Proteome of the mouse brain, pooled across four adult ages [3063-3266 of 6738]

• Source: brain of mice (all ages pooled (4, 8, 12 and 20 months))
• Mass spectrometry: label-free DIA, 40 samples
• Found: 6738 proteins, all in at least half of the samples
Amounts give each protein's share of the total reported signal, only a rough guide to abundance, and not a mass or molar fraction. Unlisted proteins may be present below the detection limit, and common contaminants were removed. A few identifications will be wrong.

• Ras-related protein R-Ras (Rras)  23 ppm
• Intermembrane lipid transfer protein VPS13A (Vps13a)  23 ppm
• Acyl-CoA 6-desaturase (Fads2)  23 ppm
• Peptidyl-glycine alpha-amidating monooxygenase (Pam)  23 ppm
• Cytospin-B (Specc1)  23 ppm
• Coatomer subunit epsilon (Cope)  23 ppm
• Vacuole membrane protein 1 (Vmp1)  23 ppm
• Phosphoglycerate mutase 2 (Pgam2)  23 ppm
• SLIT-ROBO Rho GTPase-activating protein 2 (Srgap2)  23 ppm
• Charged multivesicular body protein 2b (Chmp2b)  23 ppm
• Mast/stem cell growth factor receptor Kit (Kit)  23 ppm
• Ras-specific guanine nucleotide-releasing factor 1 (Rasgrf1)  23 ppm
• Coatomer subunit gamma-2 (Copg2)  23 ppm
• BLOC-1-related complex subunit 5 (Borcs5)  23 ppm
• Translation machinery-associated protein 7 (Tma7)  23 ppm, detected in 39 of 40
• Regulatory-associated protein of mTOR (Rptor)  23 ppm
• Magnesium transporter NIPA1 (Nipa1)  23 ppm
• 5'-AMP-activated protein kinase catalytic subunit alpha-2 (Prkaa2)  23 ppm
• Tropomyosin beta chain (Tpm2)  23 ppm
• Low-density lipoprotein receptor-related protein 1B (Lrp1b)  23 ppm
• Choline/ethanolamine kinase (Chkb)  23 ppm
• Small ribosomal subunit protein mS22 (Mrps22)  23 ppm
• Ubiquitin-specific peptidase 31 (Usp31)  23 ppm
• Mapk-regulated corepressor-interacting protein 1 (Mcrip1)  23 ppm
• Microsomal glutathione S-transferase 1 (Mgst1)  23 ppm
• Aspartate beta-hydroxylase domain-containing protein 2 (Asphd2)  22 ppm
• Copine-2 (Cpne2)  22 ppm
• C2 domain-containing protein 5 (C2cd5)  22 ppm
• Phosphomannomutase 2 (Pmm2)  22 ppm
• Myosin light chain 1/3, skeletal muscle isoform (Myl1)  22 ppm
• GPI-anchor transamidase component PIGT (Pigt)  22 ppm
• ER membrane protein complex subunit 1 (Emc1)  22 ppm
• BRO1 domain-containing protein BROX (Brox)  22 ppm
• Thioredoxin-related transmembrane protein 1 (Tmx1)  22 ppm
• Spermatid perinuclear RNA-binding protein (Strbp)  22 ppm
• Ubiquitin carboxyl-terminal hydrolase 10 (Usp10)  22 ppm
• Large neutral amino acids transporter small subunit 2 (Slc7a8)  22 ppm
• U2 small nuclear ribonucleoprotein B'' (Snrpb2)  22 ppm
• PRKCA-binding protein (Pick1)  22 ppm
• Mothers against decapentaplegic homolog 2 (Smad2)  22 ppm
• Cytoplasmic polyadenylation element-binding protein 3 (Cpeb3)  22 ppm
• Oxygen-dependent coproporphyrinogen-III oxidase, mitochondrial (Cpox)  22 ppm
• Myb-binding protein 1A (Mybbp1a)  22 ppm
• Myeloid-derived growth factor (Mydgf)  22 ppm
• 1-phosphatidylinositol 4,5-bisphosphate phosphodiesterase (Plcb4)  22 ppm
• C2 calcium-dependent domain-containing protein 4C (C2cd4c)  22 ppm
• Protein diaphanous homolog 1 (Diaph1)  22 ppm
• Dystrophin (Dmd)  22 ppm
• E3 ubiquitin-protein ligase RNF123 (Rnf123)  22 ppm
• Protein XRP2 (Rp2)  22 ppm
• Phosphatidate cytidylyltransferase, mitochondrial (Tamm41)  22 ppm
• Intermembrane lipid transfer protein VPS13C (Vps13c)  22 ppm
• Protein 4.1 (Epb41)  22 ppm
• Protocadherin 9 (Pcdh9)  22 ppm
• Gastrin/cholecystokinin type B receptor (Cckbr)  22 ppm
• Pleckstrin homology domain-containing family A member 6 (Plekha6)  22 ppm
• Interferon-inducible double-stranded RNA-dependent protein kinase activator A (Prkra)  22 ppm
• Brefeldin A-inhibited guanine nucleotide-exchange protein 1 (Arfgef1)  22 ppm
• Monoacylglycerol lipase ABHD6 (Abhd6)  22 ppm
• Small ribosomal subunit protein mS40 (Mrps18b)  22 ppm
• Regulator of G-protein signaling 17 (Rgs17)  22 ppm
• Translational activator of cytochrome c oxidase 1 (Taco1)  22 ppm
• Thiamine-triphosphatase (Thtpa)  22 ppm
• Beta-2-microglobulin (B2m)  22 ppm
• Cold shock domain-containing protein C2 (Csdc2)  22 ppm
• IQ motif and SEC7 domain-containing protein 3 (Iqsec3)  22 ppm
• DBIRD complex subunit ZNF326 (Znf326)  22 ppm
• Isoamyl acetate-hydrolyzing esterase 1 homolog (Iah1)  22 ppm
• Calmodulin-regulated spectrin-associated protein 2 (Camsap2)  22 ppm
• Protein farnesyltransferase/geranylgeranyltransferase type-1 subunit alpha (Fnta)  22 ppm
• Adenylate cyclase type 1 (Adcy1)  22 ppm
• Mitogen-activated protein kinase kinase kinase kinase 3 (Map4k3)  22 ppm
• BRISC and BRCA1-A complex member 2 (Babam2)  22 ppm
• RIKEN cDNA 5730455P16 gene (5730455P16Rik)  22 ppm
• N-terminal EF-hand calcium-binding protein 1 (Necab1)  22 ppm
• Protein turtle homolog B (Igsf9b)  22 ppm
• Nucleolar transcription factor 1 (Ubtf)  22 ppm
• Synapse-associated protein 1 (Syap1)  22 ppm
• Phosphopentomutase (Pgm2)  22 ppm
• Synaptic vesicle 2-related protein (Svop)  22 ppm
• Mitochondrial import inner membrane translocase subunit TIM16 (Pam16)  22 ppm
• Receptor-type tyrosine-protein phosphatase-like N (Ptprn)  22 ppm
• ER membrane protein complex subunit 3 (Emc3)  22 ppm
• Seizure 6-like protein (Sez6l)  21 ppm
• Charged multivesicular body protein 7 (Chmp7)  21 ppm
• AMP deaminase 3 (Ampd3)  21 ppm
• Synaptosomal-associated protein 29 (Snap29)  21 ppm
• Neurolysin, mitochondrial (Nln)  21 ppm
• Triacylglycerol hydrolase DDHD2 (Ddhd2)  21 ppm
• Protein EFR3 homolog A (Efr3a)  21 ppm
• Cytochrome c oxidase assembly protein COX20, mitochondrial (Cox20)  21 ppm
• Calcium-binding and coiled-coil domain-containing protein 1 (Calcoco1)  21 ppm
• Inositol hexakisphosphate and diphosphoinositol-pentakisphosphate kinase 1 (Ppip5k1)  21 ppm
• Cleavage and polyadenylation specificity factor subunit 7 (Cpsf7)  21 ppm
• Protein LZIC (Lzic)  21 ppm
• Ubiquitin-like modifier-activating enzyme 6 (Uba6)  21 ppm
• Protein PALS1 (Pals1)  21 ppm
• GDP-D-glucose phosphorylase 1 (Gdpgp1)  21 ppm
• Cell division cycle 5-like protein (Cdc5l)  21 ppm
• Cap-specific mRNA (nucleoside-2'-O-)-methyltransferase 1 (Cmtr1)  21 ppm
• Coiled-coil domain-containing protein 22 (Ccdc22)  21 ppm
• Cytochrome c oxidase subunit 7A2-like, mitochondrial (Cox7a2l)  21 ppm
• Tubulin-specific chaperone cofactor E-like protein (Tbcel)  21 ppm
• Protein tyrosine phosphatase type IVA 2 (Ptp4a2)  21 ppm
• Dedicator of cytokinesis protein 9 (Dock9)  21 ppm
• Kinesin family member 13B (Kif13b)  21 ppm
• Chloride intracellular channel protein 1 (Clic1)  21 ppm
• Zinc finger CCCH domain-containing protein 13 (Zc3h13)  21 ppm, detected in 37 of 40
• Stalled ribosome sensor GCN1 (Gcn1)  21 ppm
• Regulator of G-protein signaling 8 (Rgs8)  21 ppm
• Inositol-tetrakisphosphate 1-kinase (Itpk1)  21 ppm
• PNMA family member 8B (Pnma8b)  21 ppm
• Protein prune homolog 2 (Prune2)  21 ppm
• Trafficking protein particle complex subunit 12 (Trappc12)  21 ppm
• TATA element modulatory factor (Tmf1)  21 ppm
• CAAX box 1 homolog A (Human) (Rtl8b)  21 ppm
• Atypical kinase COQ8A, mitochondrial (Coq8a)  21 ppm
• Stathmin-3 (Stmn3)  21 ppm
• Protein MIX23 (Mix23)  21 ppm
• PAT complex subunit CCDC47 (Ccdc47)  21 ppm
• RING finger protein 214 (Rnf214)  21 ppm
• Protein Shroom2 (Shroom2)  21 ppm
• Long-chain-fatty-acid--CoA ligase 4 (Acsl4)  21 ppm
• Tetraspanin-9 (Tspan9)  21 ppm
• COMM domain-containing protein 8 (Commd8)  21 ppm
• Nardilysin (Nrdc)  21 ppm
• Protein spire homolog 1 (Spire1)  21 ppm
• Immunoglobulin-binding protein 1 (Igbp1)  21 ppm
• GPI-anchor transamidase component PIGS (Pigs)  21 ppm
• Grancalcin (Gca)  21 ppm
• Outer kinetochore KNL1 complex subunit ZWINT (Zwint)  21 ppm
• Splicing factor 3B subunit 5 (Sf3b5)  21 ppm
• Sec1 family domain-containing protein 1 (Scfd1)  21 ppm
• SH2 domain-containing protein 5 (Sh2d5)  21 ppm
• Damage-control phosphatase ARMT1 (Armt1)  21 ppm
• 2-oxoisovalerate dehydrogenase subunit alpha, mitochondrial (Bckdha)  21 ppm
• Nuclear receptor-binding protein 2 (Nrbp2)  21 ppm
• Elongator complex protein 3 (Elp3)  21 ppm
• Methylosome subunit pICln (Clns1a)  21 ppm
• Ubiquilin-4 (Ubqln4)  21 ppm
• Transmembrane protein 19 (Tmem19)  21 ppm
• Ras-related protein Rab-2B (Rab2b)  21 ppm
• Phosphatidylinositol 4-kinase type 2-alpha (Pi4k2a)  21 ppm
• Dephospho-CoA kinase domain-containing protein (Dcakd)  21 ppm
• Ubiquinol-cytochrome c reductase complex assembly factor 1 (Uqcc1)  21 ppm
• Protein shisa-6 (Shisa6)  21 ppm
• Coiled-coil domain-containing protein 6 (Ccdc6)  21 ppm
• c-Myc-binding protein (Mycbp)  21 ppm
• Retinol dehydrogenase 11 (Rdh11)  21 ppm
• Phagosome assembly factor 1 (Phaf1)  21 ppm
• Ankyrin repeat domain-containing protein 46 (Ankrd46)  21 ppm
• BTB/POZ domain-containing protein 8 (Btbd8)  21 ppm
• Nicastrin (Ncstn)  21 ppm
• DNA-directed RNA polymerase III subunit RPC5 (Polr3e)  21 ppm
• Peptidyl-prolyl cis-trans isomerase H (Ppih)  21 ppm
• Ataxin-2 (Atxn2)  21 ppm
• Superkiller complex protein 8 (Skic8)  21 ppm
• Laminin subunit alpha-1 (Lama1)  21 ppm
• ELKS/Rab6-interacting/CAST family member 1 (Erc1)  20 ppm
• H/ACA ribonucleoprotein complex subunit DKC1 (Dkc1)  20 ppm
• Endoribonuclease LACTB2 (Lactb2)  20 ppm
• Tetratricopeptide repeat protein 9A (Ttc9)  20 ppm
• Phosphatidylinositol 3,4,5-trisphosphate-dependent Rac exchanger 1 protein (Prex1)  20 ppm
• NPC intracellular cholesterol transporter 1 (Npc1)  20 ppm
• VPS10 domain-containing receptor SorCS2 (Sorcs2)  20 ppm
• NAD(P)H oxidoreductase RTN4IP1, mitochondrial (Rtn4ip1)  20 ppm
• Target of rapamycin complex subunit LST8 (Mlst8)  20 ppm
• MAP/microtubule affinity-regulating kinase 3 (Mark3)  20 ppm
• ADP-ribose pyrophosphatase, mitochondrial (Nudt9)  20 ppm
• Sorting nexin-17 (Snx17)  20 ppm
• WD repeat-containing protein 20 (Wdr20)  20 ppm
• Transmembrane protein 132B (Tmem132b)  20 ppm
• Armadillo repeat-containing protein 8 (Armc8)  20 ppm
• Rho GTPase-activating protein 39 (Arhgap39)  20 ppm
• Cell surface glycoprotein MUC18 (Mcam)  20 ppm
• Erlin-1 (Erlin1)  20 ppm
• Solute carrier family 23 member 2 (Slc23a2)  20 ppm
• D-glutamate cyclase, mitochondrial (Dglucy)  20 ppm
• Rab proteins geranylgeranyltransferase component A 1 (Chm)  20 ppm
• Ubiquitin-like protein 3 (Ubl3)  20 ppm
• Protein shisa-9 (Shisa9)  20 ppm
• Protein PRRC2A (Prrc2a)  20 ppm
• Neogenin (Neo1)  20 ppm
• H(+)/Cl(-) exchange transporter 3 (Clcn3)  20 ppm
• Small ribosomal subunit protein mS23 (Mrps23)  20 ppm
• Tyrosine-protein kinase CSK (Csk)  20 ppm
• Protein S100-A5 (S100a5)  20 ppm, detected in 26 of 40
• RNA-binding protein Musashi homolog 2 (Msi2)  20 ppm
• Translin-associated protein X (Tsnax)  20 ppm
• Nucleolar and coiled-body phosphoprotein 1 (Nolc1)  20 ppm
• Coiled-coil domain-containing protein 25 (Ccdc25)  20 ppm
• RWD domain-containing protein 1 (Rwdd1)  20 ppm
• Riboflavin kinase (Rfk)  20 ppm
• Peptidyl-tRNA hydrolase 2, mitochondrial (Ptrh2)  20 ppm
• Protein SON (Son)  20 ppm
• LIM and senescent cell antigen-like-containing domain protein 1 (Lims1)  20 ppm
• NAD-dependent protein deacylase sirtuin-5, mitochondrial (Sirt5)  20 ppm
• Type 1 phosphatidylinositol 4,5-bisphosphate 4-phosphatase (Pip4p1)  20 ppm
• Syntaxin-16 (Stx16)  20 ppm
• Apoptosis-inducing factor 3 (Aifm3)  20 ppm
• Methyltransferase-like 26 (Mettl26)  20 ppm
• Guanylate cyclase soluble subunit alpha-1 (Gucy1a1)  20 ppm
• FK506-binding protein 15 (Fkbp15)  20 ppm
• Anion exchange protein 3 (Slc4a3)  20 ppm